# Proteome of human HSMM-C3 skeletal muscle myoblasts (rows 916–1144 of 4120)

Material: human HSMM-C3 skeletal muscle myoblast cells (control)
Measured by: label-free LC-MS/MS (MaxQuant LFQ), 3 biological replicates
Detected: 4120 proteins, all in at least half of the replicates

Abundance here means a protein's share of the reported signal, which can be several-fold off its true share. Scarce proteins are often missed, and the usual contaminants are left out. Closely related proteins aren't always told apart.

916. Golgin subfamily B member 1 (GOLGB1) [0.015%]
917. Zinc finger RNA-binding protein (ZFR) [0.015%]
918. Superoxide dismutase [Cu-Zn] (SOD1) [0.015%]
919. Hsp90 co-chaperone Cdc37 (CDC37) [0.015%]
920. Cold-inducible RNA-binding protein (CIRBP) [0.015%]
921. LIM and senescent cell antigen-like-containing domain protein 1 (LIMS1) [0.015%]
922. Methionine--tRNA ligase, cytoplasmic (MARS1) [0.015%]
923. Elongin-C (ELOC) [0.015%]
924. RNA-binding protein EWS (EWSR1) [0.015%]
925. NADH-cytochrome b5 reductase 1 (CYB5R1) [0.015%]
926. Calcium-transporting ATPase type 2C member 1 (ATP2C1) [0.015%]
927. Serine palmitoyltransferase 1 (SPTLC1) [0.015%]
928. Membrane-associated progesterone receptor component 2 (PGRMC2) [0.015%]
929. Glutamine--fructose-6-phosphate aminotransferase [isomerizing] 1 (GFPT1) [0.015%]
930. Signal recognition particle receptor subunit beta (SRPRB) [0.015%]
931. E3 UFM1-protein ligase 1 (UFL1) [0.015%]
932. ATPase inhibitor, mitochondrial (ATP5IF1) [0.015%]
933. Transmembrane 9 superfamily member 3 (TM9SF3) [0.015%]
934. CAAX prenyl protease 1 homolog (ZMPSTE24) [0.015%]
935. CD9 antigen (CD9) [0.015%]
936. Serine/arginine-rich splicing factor 10 (SRSF10) [0.015%]
937. Eukaryotic translation initiation factor 3 subunit F (EIF3F) [0.014%]
938. Sec1 family domain-containing protein 1 (SCFD1) [0.014%]
939. Phenylalanine--tRNA ligase beta subunit (FARSB) [0.014%]
940. Collagen alpha-2(VI) chain (COL6A2) [0.014%]
941. TP53-binding protein 1 (TP53BP1) [0.014%]
942. DBH-like monooxygenase protein 1 (MOXD1) [0.014%]
943. Aspartate--tRNA ligase, mitochondrial (DARS2) [0.014%]
944. Destrin (DSTN) [0.014%]
945. Tyrosine-protein phosphatase non-receptor type 1 (PTPN1) [0.014%]
946. Collagen alpha-1(VI) chain (COL6A1) [0.014%]
947. Peroxiredoxin-5, mitochondrial (PRDX5) [0.014%]
948. Ephrin type-A receptor 2 (EPHA2) [0.014%]
949. Serine/arginine-rich splicing factor 9 (SRSF9) [0.014%]
950. RNA-binding protein 8A (RBM8A) [0.014%]
951. Core histone macro-H2A.1 (MACROH2A1) [0.014%]
952. RNA-binding protein MEX3D (MEX3D) [0.014%]
953. Protein LYRIC (MTDH) [0.014%]
954. Cytochrome c oxidase subunit 2 (MT-CO2) [0.014%]
955. Lysosomal Pro-X carboxypeptidase (PRCP) [0.014%]
956. Proteasome subunit beta type-3 (PSMB3) [0.014%]
957. Tyrosine--tRNA ligase, cytoplasmic (YARS1) [0.014%]
958. Cytochrome b5 type B (CYB5B) [0.014%]
959. Transport and Golgi organization protein 1 homolog (MIA3) [0.014%]
960. Large ribosomal subunit protein eL38 (RPL38) [0.014%]
961. Thioredoxin domain-containing protein 12 (TXNDC12) [0.014%]
962. Tripeptidyl-peptidase 1 (TPP1) [0.014%]
963. Cytochrome b-c1 complex subunit 7 (UQCRB) [0.014%]
964. Medium-chain specific acyl-CoA dehydrogenase, mitochondrial (ACADM) [0.014%]
965. L-2-hydroxyglutarate dehydrogenase, mitochondrial (L2HGDH) [0.014%]
966. Cleavage and polyadenylation specificity factor subunit 6 (CPSF6) [0.014%]
967. Reticulon-3 (RTN3) [0.014%]
968. Calcineurin B homologous protein 1 (CHP1) [0.014%]
969. Calpain-1 catalytic subunit (CAPN1) [0.014%]
970. Polyadenylate-binding protein 4 (PABPC4) [0.014%]
971. Proteasome subunit beta type-2 (PSMB2) [0.014%]
972. Aldo-keto reductase family 1 member C3 (AKR1C3) [0.014%]
973. Phosphatidylethanolamine-binding protein 1 (PEBP1) [0.014%]
974. Eukaryotic translation initiation factor 2 subunit 2 (EIF2S2) [0.014%]
975. Mitochondrial inner membrane m-AAA protease component AFG3L2 (AFG3L2) [0.014%]
976. Hydroxymethylglutaryl-CoA lyase, mitochondrial (HMGCL) [0.014%]
977. Protein NipSnap homolog 1 (NIPSNAP1) [0.014%]
978. COP9 signalosome complex subunit 4 (COPS4) [0.014%]
979. Gamma-glutamyl hydrolase (GGH) [0.013%]
980. Metastasis-associated protein MTA1 (MTA1) [0.013%]
981. RNA transcription, translation and transport factor protein (RTRAF) [0.013%]
982. Golgi-associated plant pathogenesis-related protein 1 (GLIPR2) [0.013%]
983. Cell division cycle and apoptosis regulator protein 1 (CCAR1) [0.013%]
984. Mitogen-activated protein kinase 1 (MAPK1) [0.013%]
985. ATP-dependent RNA helicase DHX30 (DHX30) [0.013%]
986. Ras-related protein Rab-21 (RAB21) [0.013%]
987. YLP motif-containing protein 1 (YLPM1) [0.013%]
988. Translocation protein SEC63 homolog (SEC63) [0.013%]
989. Activated RNA polymerase II transcriptional coactivator p15 (SUB1) [0.013%]
990. ATP-dependent RNA helicase DDX18 (DDX18) [0.013%]
991. NADH dehydrogenase [ubiquinone] iron-sulfur protein 2, mitochondrial (NDUFS2) [0.013%]
992. Ankyrin repeat and LEM domain-containing protein 2 (ANKLE2) [0.013%]
993. Trifunctional purine biosynthetic protein adenosine-3 (GART) [0.013%]
994. Nucleolar transcription factor 1 (UBTF) [0.013%]
995. U4/U6.U5 tri-snRNP-associated protein 1 (SART1) [0.013%]
996. Proline-, glutamic acid- and leucine-rich protein 1 (PELP1) [0.013%]
997. UTP--glucose-1-phosphate uridylyltransferase (UGP2) [0.013%]
998. Carbonyl reductase [NADPH] 1 (CBR1) [0.013%]
999. Peroxiredoxin-4 (PRDX4) [0.013%]
1000. Telomerase reverse transcriptase (TERT) [0.013%]
1001. Tubulin-specific chaperone A (TBCA) [0.013%]
1002. Hepatoma-derived growth factor (HDGF) [0.013%]
1003. LIM domain and actin-binding protein 1 (LIMA1) [0.013%]
1004. Ribosome biogenesis protein BRX1 homolog (BRIX1) [0.013%]
1005. Eukaryotic peptide chain release factor GTP-binding subunit ERF3A (GSPT1) [0.013%]
1006. U4/U6 small nuclear ribonucleoprotein Prp31 (PRPF31) [0.013%]
1007. U5 small nuclear ribonucleoprotein 40 kDa protein (SNRNP40) [0.013%]
1008. Protein O-mannosyl-transferase TMTC3 (TMTC3) [0.013%]
1009. Mitochondrial-processing peptidase subunit beta (PMPCB) [0.013%]
1010. FAST kinase domain-containing protein 4 (TBRG4) [0.013%]
1011. Adenosine 5'-monophosphoramidase HINT2 (HINT2) [0.013%]
1012. DNA-directed RNA polymerase II subunit RPB1 (POLR2A) [0.013%]
1013. Glutathione S-transferase omega-1 (GSTO1) [0.013%]
1014. Protein transport protein Sec23A (SEC23A) [0.013%]
1015. Ubiquitin carboxyl-terminal hydrolase 5 (USP5) [0.013%]
1016. Probable ATP-dependent RNA helicase DDX6 (DDX6) [0.013%]
1017. Nuclear migration protein nudC (NUDC) [0.013%]
1018. S-formylglutathione hydrolase (ESD) [0.013%]
1019. Raftlin (RFTN1) [0.013%]
1020. Cytochrome b-c1 complex subunit 6, mitochondrial (UQCRH) [0.013%]
1021. Peptidyl-prolyl cis-trans isomerase FKBP4 (FKBP4) [0.013%]
1022. CD151 antigen (CD151) [0.013%]
1023. Anthrax toxin receptor 1 (ANTXR1) [0.013%]
1024. FACT complex subunit SSRP1 (SSRP1) [0.013%]
1025. 26S proteasome non-ATPase regulatory subunit 8 (PSMD8) [0.013%]
1026. Adenosine 5'-monophosphoramidase HINT1 (HINT1) [0.013%]
1027. 26S proteasome non-ATPase regulatory subunit 4 (PSMD4) [0.013%]
1028. Isocitrate dehydrogenase [NAD] subunit beta, mitochondrial (IDH3B) [0.012%]
1029. Ras-related protein Rab-8A (RAB8A) [0.012%]
1030. Integrin alpha-5 (ITGA5) [0.012%]
1031. Proliferation marker protein Ki-67 (MKI67) [0.012%]
1032. Actin-like protein 6A (ACTL6A) [0.012%]
1033. Regulation of nuclear pre-mRNA domain-containing protein 1B (RPRD1B) [0.012%]
1034. Matrix metalloproteinase-14 (MMP14) [0.012%]
1035. GPI-anchor transamidase component PIGT (PIGT) [0.012%]
1036. Glycogen phosphorylase, brain form (PYGB) [0.012%]
1037. Mitochondrial proton/calcium exchanger protein (LETM1) [0.012%]
1038. Cytochrome b-c1 complex subunit Rieske, mitochondrial (UQCRFS1/UQCRFS1P1) [0.012%]
1039. THO complex subunit 2 (THOC2) [0.012%]
1040. DNA damage-binding protein 2 (DDB2) [0.012%]
1041. Nexilin (NEXN) [0.012%]
1042. Proteasome subunit beta type-4 (PSMB4) [0.012%]
1043. NADH dehydrogenase [ubiquinone] 1 alpha subcomplex subunit 13 (NDUFA13) [0.012%]
1044. Metallothionein-2 (MT2A/MT1X/MT1G) [0.012%]
1045. Serine/arginine repetitive matrix protein 1 (SRRM1) [0.012%]
1046. ATP synthase F(1) complex subunit delta, mitochondrial (ATP5F1D) [0.012%]
1047. Coatomer subunit epsilon (COPE) [0.012%]
1048. Four and a half LIM domains protein 2 (FHL2) [0.012%]
1049. PDZ and LIM domain protein 7 (PDLIM7) [0.012%]
1050. Mitochondrial import inner membrane translocase subunit TIM50 (TIMM50) [0.012%]
1051. UBX domain-containing protein 4 (UBXN4) [0.012%]
1052. Splicing factor 3B subunit 5 (SF3B5) [0.012%]
1053. ADP-dependent glucokinase (ADPGK) [0.012%]
1054. Ubiquitin carboxyl-terminal hydrolase 39 (USP39) [0.012%]
1055. Cyclin-dependent kinase 1 (CDK1) [0.012%]
1056. Acyl carrier protein, mitochondrial (NDUFAB1) [0.012%]
1057. Dephospho-CoA kinase domain-containing protein (DCAKD) [0.012%]
1058. NHP2-like protein 1 (SNU13) [0.012%]
1059. Bridge-like lipid transfer protein family member 2 (BLTP2) [0.012%]
1060. cAMP-dependent protein kinase catalytic subunit alpha (PRKACA) [0.012%]
1061. Integrin alpha-6 (ITGA6) [0.012%]
1062. Serine/threonine-protein phosphatase PP1-alpha catalytic subunit (PPP1CA) [0.012%]
1063. Hsc70-interacting protein (ST13/ST13P5/ST13P4) [0.012%]
1064. Gamma-enolase (ENO2) [0.012%]
1065. Transmembrane protein 33 (TMEM33) [0.012%]
1066. U1 small nuclear ribonucleoprotein C (SNRPC) [0.012%]
1067. Eukaryotic translation initiation factor 3 subunit D (EIF3D) [0.012%]
1068. Fibronectin (FN1) [0.012%]
1069. Serine/threonine-protein phosphatase PGAM5, mitochondrial (PGAM5) [0.012%]
1070. Endophilin-A2 (SH3GL1) [0.012%]
1071. 3-beta-hydroxysteroid-Delta(8),Delta(7)-isomerase (EBP) [0.012%]
1072. Dolichyl-diphosphooligosaccharide--protein glycosyltransferase subunit MAGT1 (MAGT1) [0.012%]
1073. Small nuclear ribonucleoprotein E (SNRPE) [0.012%]
1074. Casein kinase II subunit alpha (CSNK2A1/CSNK2A3) [0.012%]
1075. Endoplasmic reticulum transmembrane helix translocase (ATP13A1) [0.012%]
1076. Eukaryotic translation initiation factor 3 subunit M (EIF3M) [0.012%]
1077. ADP-ribosylation factor 4 (ARF4) [0.012%]
1078. Proteasome activator complex subunit 3 (PSME3) [0.012%]
1079. Paraspeckle component 1 (PSPC1) [0.012%]
1080. Histone H1.0 (H1-0) [0.012%]
1081. All-trans-retinol 13,14-reductase (RETSAT) [0.012%]
1082. Mitochondrial disaggregase (CLPB) [0.012%]
1083. Protein PML (PML) [0.012%]
1084. RNA-binding protein with serine-rich domain 1 (RNPS1) [0.012%]
1085. Actin-related protein 2/3 complex subunit 3 (ARPC3) [0.012%]
1086. Protein SEC13 homolog (SEC13) [0.012%]
1087. Eukaryotic translation initiation factor 4B (EIF4B) [0.012%]
1088. V-type proton ATPase catalytic subunit A (ATP6V1A) [0.011%]
1089. Sulfide:quinone oxidoreductase, mitochondrial (SQOR) [0.011%]
1090. Small ribosomal subunit protein mS29 (DAP3) [0.011%]
1091. RNA-binding protein 3 (RBM3) [0.011%]
1092. Nuclear pore complex protein Nup214 (NUP214) [0.011%]
1093. Nurim (NRM) [0.011%]
1094. SWI/SNF-related matrix-associated actin-dependent regulator of chromatin subfamily A member 1 (SMARCA1) [0.011%]
1095. SAFB-like transcription modulator (SLTM) [0.011%]
1096. Endoplasmic reticulum aminopeptidase 1 (ERAP1) [0.011%]
1097. Endothelin-converting enzyme 1 (ECE1) [0.011%]
1098. S-phase kinase-associated protein 1 (SKP1) [0.011%]
1099. Retinol dehydrogenase 11 (RDH11) [0.011%]
1100. mRNA export factor RAE1 (RAE1) [0.011%]
1101. SAP domain-containing ribonucleoprotein (SARNP) [0.011%]
1102. Lanosterol synthase (LSS) [0.011%]
1103. Integrin alpha-11 (ITGA11) [0.011%]
1104. Prostaglandin F2 receptor negative regulator (PTGFRN) [0.011%]
1105. Inactive C-alpha-formylglycine-generating enzyme 2 (SUMF2) [0.011%]
1106. Nesprin-1 (SYNE1) [0.011%]
1107. Multifunctional methyltransferase subunit TRM112-like protein (TRMT112) [0.011%]
1108. Vitamin K epoxide reductase complex subunit 1 (VKORC1) [0.011%]
1109. Brain acid soluble protein 1 (BASP1) [0.011%]
1110. U2 small nuclear ribonucleoprotein B'' (SNRPB2) [0.011%]
1111. Nuclear pore complex protein Nup85 (NUP85) [0.011%]
1112. DnaJ homolog subfamily C member 10 (DNAJC10) [0.011%]
1113. KH domain-containing RNA-binding protein QKI (QKI) [0.011%]
1114. Alpha-centractin (ACTR1A) [0.011%]
1115. Regulator of chromosome condensation (RCC1) [0.011%]
1116. Protein FMC1 homolog (FMC1/LUC7L2) [0.011%]
1117. Protein transport protein Sec31A (SEC31A) [0.011%]
1118. Glutamine amidotransferase-like class 1 domain-containing protein 3, mitochondrial (GATD3) [0.011%]
1119. Large ribosomal subunit protein bL17m (MRPL17) [0.011%]
1120. V-type proton ATPase subunit B, brain isoform (ATP6V1B2) [0.011%]
1121. Eukaryotic translation initiation factor 1A, X-chromosomal (EIF1AX) [0.011%]
1122. Apoptosis-inducing factor 1, mitochondrial (AIFM1) [0.011%]
1123. Isovaleryl-CoA dehydrogenase, mitochondrial (IVD) [0.011%]
1124. Transgelin (TAGLN) [0.011%]
1125. Translocon-associated protein subunit gamma (SSR3) [0.011%]
1126. Large ribosomal subunit protein mL45 (MRPL45) [0.011%]
1127. Glyoxylate reductase/hydroxypyruvate reductase (GRHPR) [0.011%]
1128. Bifunctional methylenetetrahydrofolate dehydrogenase/cyclohydrolase, mitochondrial (MTHFD2) [0.011%]
1129. Diablo IAP-binding mitochondrial protein (DIABLO) [0.011%]
1130. tRNA methyltransferase 10 homolog C (TRMT10C) [0.011%]
1131. SNW domain-containing protein 1 (SNW1) [0.011%]
1132. Eukaryotic translation initiation factor 6 (EIF6) [0.011%]
1133. Cytochrome b-c1 complex subunit 8 (UQCRQ) [0.011%]
1134. Transcription factor p65 (RELA) [0.011%]
1135. N-alpha-acetyltransferase 15, NatA auxiliary subunit (NAA15) [0.011%]
1136. Annexin A11 (ANXA11) [0.011%]
1137. ATP synthase F(0) complex subunit g, mitochondrial (ATP5MG) [0.011%]
1138. Voltage-gated monoatomic cation channel TMEM109 (TMEM109) [0.011%]
1139. Calcium homeostasis endoplasmic reticulum protein (CHERP) [0.011%]
1140. ATP-dependent Clp protease proteolytic subunit, mitochondrial (CLPP) [0.011%]
1141. Cofilin-2 (CFL2) [0.011%]
1142. CD81 antigen (CD81) [0.011%]
1143. Sterol-4-alpha-carboxylate 3-dehydrogenase, decarboxylating (NSDHL) [0.01%]
1144. 3-hydroxyisobutyryl-CoA hydrolase, mitochondrial (HIBCH) [0.01%]